# Ptbp3 (Polypyrimidine tract-binding protein 3), Mus musculus [Q8BHD7] (entries 1 to 188 of 376)

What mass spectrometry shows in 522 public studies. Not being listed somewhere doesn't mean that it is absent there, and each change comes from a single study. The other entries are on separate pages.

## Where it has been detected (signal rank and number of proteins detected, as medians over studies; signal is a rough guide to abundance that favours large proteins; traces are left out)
* blood myeloid cells | no. 140 of 6000 (1 study)
* leukemia stem cells | no. 150 of 6100 (2 studies, 140 to 150)
* marginal zone B cells | no. 140 of 4900 (1 study)
* splenic marginal zone B cells | no. 140 of 4900 (1 study)
* bone marrow inflammatory monocytes | no. 230 of 6700 (1 study)
* Hoxb8-derived neutrophils | no. 180 of 3900 (1 study)
* bone marrow monocytes | no. 200 of 4100 (1 study)
* activated B cells | no. 370 of 7800 (2 studies, 360 to 380)
* hematopoietic progenitor cells | no. 370 of 6600 (1 study)
* AML cells | no. 390 of 5600 (1 study)
* orthotopic ovarian tumor | no. 160 of 930 (1 study)
* B cells | no. 410 of 6000 (3 studies, 190 to 1900)
* preMegE bone marrow progenitors | no. 350 of 4200 (1 study)
* Hoxb8 progenitor cells | no. 400 of 4800 (1 study)
* hepatoma cells | no. 580 of 8600 (1 study)
* spleen B cells | no. 490 of 5900 (2 studies, 420 to 550)
* cultured microglia | no. 540 of 7000 (1 study)
* natural killer cells | no. 440 of 4600 (1 study)
* kidney tubules | no. 520 of 6100 (2 studies, 430 to 600)
* mast cells | no. 540 of 6600 (1 study)
* blood progenitor cells | no. 630 of 8300 (1 study)
* IMG microglial cells | no. 630 of 7700 (2 studies, 250 to 1000)
* bone marrow | no. 480 of 4400 (4 studies, 270 to 740)
* preCFU-E bone marrow progenitors | no. 480 of 4400 (1 study)
* peritoneal mast cells | no. 500 of 4700 (1 study)
* naive CD8+ T cells | no. 520 of 4700 (2 studies, 120 to 920)
* glomeruli | no. 760 of 9700 (1 study)
* bone marrow pro/pre-B cells | no. 500 of 4200 (1 study)
* bone marrow neutrophils | no. 500 of 4000 (3 studies, 490 to 1200)
* CD8+ T cells | no. 650 of 6500 (15 studies, middle half 510 to 1200)
* liver endothelial cells | no. 520 of 4100 (1 study)
* CD4+ T cells | no. 690 of 6600 (8 studies, middle half 450 to 730)
* cortical GFP-negative cells | no. 550 of 3900 (2 studies, 370 to 730)
* hematopoietic stem cells | no. 630 of 4900 (2 studies, 600 to 650)
* peritoneal exudate cells | no. 620 of 4700 (1 study)
* BMA3.1A7 cells | no. 670 of 5500 (1 study)
* J774A.1 cells | no. 700 of 5900 (1 study)
* peritoneal macrophages | no. 770 of 6800 (1 study)
* splenic red pulp macrophages | no. 750 of 6400 (1 study)
* splenic CD4+ T cells | no. 380 of 1700 (1 study)
* Hoxb8-derived macrophages | no. 680 of 5100 (2 studies, 530 to 820)
* osteoclasts | no. 560 of 3400 (1 study)
* lymph node T cells | no. 820 of 7000 (1 study)
* spleen | no. 780 of 6300 (12 studies, middle half 590 to 1100)
* forearm bone | no. 790 of 6400 (1 study)
* preosteoclasts | no. 750 of 5600 (1 study)
* spleen T cells | no. 580 of 3300 (1 study)
* naive CD4+ T cells | no. 610 of 3500 (4 studies, 470 to 1000)
* bone marrow-derived dendritic cells (Mus musculus with Murine coronavirus) | no. 530 of 2600 (1 study)
* Ba/F3 cells | no. 740 of 4900 (3 studies, 660 to 1200)
* cytotoxic T cells | no. 860 of 6600 (5 studies, 420 to 1200)
* thymus | no. 940 of 7800 (3 studies, 810 to 1700)
* microglia | no. 830 of 6100 (8 studies, middle half 520 to 950)
* femur | no. 850 of 6200 (1 study)
* glomerulus | no. 710 of 4200 (5 studies, 210 to 960)
* calvaria | no. 740 of 4600 (1 study)
* lineage-negative bone marrow cells | no. 700 of 4000 (1 study)
* ileum | no. 870 of 6100 (1 study)
* bone marrow-derived dendritic cells | no. 610 of 2900 (2 studies, 510 to 710)
* glomerular endothelial cells | no. 730 of 4000 (1 study)
* pancreatic cancer organoids | no. 820 of 5100 (1 study)
* RAW264.7 cells | no. 800 of 4900 (5 studies, 480 to 1900)
* kidney medullary cells | no. 750 of 4200 (1 study)
* paw skin | no. 970 of 6900 (2 studies, 840 to 1100)
* MutuDC cells | no. 940 of 6400 (1 study)
* bone marrow-derived macrophages (Mus musculus with Mycobacterium avium) | no. 540 of 2100 (1 study)
* pelvis | no. 920 of 6100 (1 study)
* spinal cord macrophages | no. 1100 of 8400 (1 study)
* cornea | no. 350 of 880 (1 study)
* pre-B cells | no. 650 of 3000 (2 studies, 560 to 750)
* T-cell blasts | no. 770 of 4100 (1 study)
* ovary | no. 1000 of 6900 (2 studies, 820 to 1200)
* cornea (Mus musculus with Homo sapiens) | no. 360 of 830 (1 study)
* Paneth cells (Mus musculus with Salmonella enterica) | no. 840 of 4600 (1 study)
* proximal colon | no. 960 of 5900 (1 study)
* pancreatic islets | no. 960 of 5900 (5 studies, 580 to 1500)
* Hepa 1-6 cells | no. 1100 of 7800 (1 study)
* stomach | no. 1100 of 7700 (3 studies, 940 to 2500)
* distal colon | no. 990 of 6000 (1 study)
* cecal contents (microbial community with Mus musculus) | no. 550 of 1800 (1 study)
* T cells | no. 930 of 5100 (4 studies, 620 to 1800)
* BV-2 cells | no. 1000 of 6000 (5 studies, 820 to 4000)
* blastocyst | no. 890 of 4400 (3 studies, 650 to 900)
* immortalized bone marrow-derived macrophages | no. 910 of 4400 (5 studies, 830 to 1600)
* dendritic cells | no. 320 of 560 (1 study)
* Th17 cells | no. 800 of 3100 (1 study)
* Paneth cells | no. 980 of 4600 (1 study)
* activated CD4+ T cells | no. 980 of 4600 (2 studies, 770 to 1200)
* colon (Mus musculus with Citrobacter rodentium) | no. 1000 of 4700 (1 study)
* macrophages | no. 1100 of 5500 (2 studies, 690 to 1500)
* induced regulatory T cells | no. 920 of 3800 (1 study)
* bone marrow-derived macrophages | no. 980 of 4300 (12 studies, middle half 600 to 1400)
* LM3 cells | no. 1100 of 5800 (1 study)
* small cell lung cancer cells | no. 1100 of 5700 (1 study)
* cardiac endothelial cells | no. 700 of 2100 (1 study)
* lung adenocarcinoma cells | no. 1100 of 5500 (1 study)
* intestinal organoids | no. 1000 of 4600 (3 studies, 860 to 2400)
* blood basophils | no. 920 of 3700 (1 study)
* intestinal epithelial cells | no. 1300 of 7300 (1 study)
* jejunum | no. 1200 of 5400 (3 studies, 1100 to 1500)
* mIMCD-3 cells | no. 1100 of 5100 (2 studies, 880 to 1400)
* skin | no. 820 of 2600 (3 studies, 820 to 1400)
* cecum | no. 1100 of 4200 (1 study)
* immortalized macrophages | no. 960 of 3400 (2 studies, 630 to 1300)
* activated splenocytes | no. 1200 of 5000 (1 study)
* γδT17 cells | no. 1300 of 6100 (1 study)
* spermatogonia | no. 1300 of 5900 (2 studies, 440 to 2100)
* monocytic MDSCs | no. 720 of 1900 (1 study)
* podocytes | no. 1300 of 5500 (2 studies, 550 to 2000)
* mesangial cells | no. 1000 of 3500 (1 study)
* neural progenitor cells | no. 1200 of 4600 (2 studies, 730 to 1600)
* MEF cells | no. 1200 of 5100 (1 study)
* activated T cells | no. 820 of 2300 (1 study)
* liver-recruited macrophages | no. 1200 of 4600 (1 study)
* N9 microglia | no. 1400 of 6300 (1 study)
* MIN6 cells | no. 1300 of 5600 (2 studies, 1200 to 1500)
* kidney glomerulus | no. 1700 of 8800 (1 study)
* C2C12 myotubes | no. 1300 of 5400 (2 studies, 930 to 1700)
* hepatocytes | no. 1400 of 6600 (3 studies, 1100 to 3100)
* cardiac outflow tract | no. 1400 of 6200 (1 study)
* cortical thymic epithelial cells | no. 980 of 2900 (1 study)
* Th2 cells | no. 1500 of 7200 (2 studies, 490 to 2600)
* spermatocytes | no. 1500 of 7000 (1 study)
* lung neutrophils | no. 1200 of 4000 (2 studies, 740 to 1600)
* intestine | no. 1600 of 7600 (3 studies, 1400 to 1600)
* small intestine epithelium | no. 1200 of 4200 (2 studies, 840 to 1600)
* gastric epithelial cells | no. 1200 of 4400 (1 study)
* bEnd.3 cells | no. 1400 of 5300 (2 studies, 1200 to 1600)
* lung tumor | no. 1400 of 5000 (2 studies, 850 to 1900)
* pancreas | no. 1700 of 7400 (2 studies, 1500 to 1800)
* inhibitory forebrain neurons | no. 1200 of 3800 (1 study)
* colon enterocytes | no. 760 of 1500 (1 study)
* subcutaneous adipose tissue | no. 1600 of 6200 (2 studies, 1200 to 1900)
* alveolar macrophages | no. 1300 of 4000 (1 study)
* small intestine | no. 1600 of 6000 (2 studies, 740 to 2400)
* C2C12 cells | no. 1700 of 7200 (1 study)
* alveolar type 2 cells | no. 1200 of 3700 (1 study)
* primary myoblasts | no. 1500 of 5000 (2 studies, 1300 to 1600)
* Neuro-2a cells | no. 1500 of 5200 (2 studies, 660 to 2300)
* saliva | no. 1100 of 2700 (1 study)
* reticulocytes | no. 940 of 2000 (1 study)
* dorsal root ganglion | no. 1900 of 7900 (3 studies, 1700 to 1900)
* pericytes | no. 1500 of 5000 (1 study)
* muscle stem cells | no. 1700 of 5900 (2 studies, 1000 to 2300)
* LSK hematopoietic stem and progenitor cells | no. 850 of 1500 (1 study)
* cancer-associated fibroblasts | no. 1600 of 5500 (1 study)
* posterior presomitic mesoderm | no. 1900 of 7400 (1 study)
* mammary tumor cells | no. 1200 of 2800 (2 studies, 880 to 1500)
* fibroblasts | no. 1800 of 6400 (2 studies, 790 to 2900)
* anterior presomitic mesoderm | no. 2000 of 7500 (1 study)
* colon absorptive progenitor cells | no. 950 of 1600 (1 study)
* tendon | no. 1400 of 3600 (1 study)
* tenocytes | no. 1900 of 6200 (1 study)
* cecal submucosal edema | no. 1100 of 2100 (1 study)
* lung | no. 1800 of 5700 (18 studies, middle half 1400 to 2300)
* kidney (Mus musculus with Mouse kidney parvovirus) | no. 1100 of 2100 (1 study)
* somites | no. 2100 of 7500 (1 study)
* iKras PDAC cells | no. 1700 of 5100 (1 study)
* submandibular gland | no. 1500 of 3900 (1 study)
* colon | no. 1400 of 3300 (12 studies, middle half 1300 to 1600)
* Hoxb8-FL cells | no. 1200 of 2600 (1 study)
* dorsal root ganglion macrophages | no. 1100 of 1900 (1 study)
* muscle satellite cells | no. 1300 of 2700 (1 study)
* visceral adipose tissue | no. 2000 of 6300 (2 studies, 1800 to 2200)
* fetal liver HSPCs | no. 1500 of 3800 (1 study)
* liver | no. 1800 of 5100 (78 studies, middle half 1400 to 2200)
* NIH-3T3 cells | no. 1700 of 4900 (7 studies, 1300 to 2600)
* liver sinusoidal endothelial cells | no. 2000 of 6500 (1 study)
* subcutaneous white adipose tissue | no. 2000 of 6100 (3 studies, 1900 to 2500)
* back skin | no. 1500 of 3600 (1 study)
* large intestine | no. 2200 of 7300 (1 study)
* embryonic fibroblasts | no. 2000 of 5900 (24 studies, middle half 1500 to 2500)
* reprogrammed hepatocytes | no. 1600 of 3800 (1 study)
* kidney | no. 1900 of 5700 (21 studies, middle half 1500 to 2500)
* pluripotent stem cells | no. 2200 of 7000 (1 study)
* Pfa1 cells | no. 1700 of 4100 (1 study)
* gonadal white adipocytes | no. 2300 of 7600 (1 study)
* EpH4 cells | no. 1100 of 1800 (1 study)
* epididymal white adipose tissue | no. 1900 of 5500 (4 studies, 1200 to 2700)
* AML12 cells | no. 1700 of 4100 (3 studies, 1400 to 1800)
* synovial fluid | no. 1200 of 2000 (1 study)
* prostate | no. 1500 of 3100 (2 studies, 1300 to 1700)
* dentate gyrus granule cell layer | no. 1600 of 3700 (1 study)
* colon epithelial cells | no. 1800 of 4700 (5 studies, 730 to 2200)
* sublingual gland | no. 1700 of 3900 (1 study)
* forepaw | no. 1600 of 3500 (1 study)
* gonadal adipose tissue | no. 2200 of 6400 (1 study)
* colon epithelium (Mus musculus with Citrobacter rodentium) | no. 2200 of 6300 (1 study)